Title: Translocon Sec61/SecY plug domain-containing protein (5573790) in Aedes aegypti [Q16S36]

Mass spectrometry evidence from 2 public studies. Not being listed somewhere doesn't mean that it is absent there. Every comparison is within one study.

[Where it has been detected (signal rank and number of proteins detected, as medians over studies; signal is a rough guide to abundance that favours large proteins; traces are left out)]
- testis (Aedes aegypti with Wolbachia pipientis)	#720 of 2400 (1 study)
- embryo (Aedes aegypti with Wolbachia pipientis)	#620 of 1000 (1 study)
- midgut	#1400 of 2900 (1 study)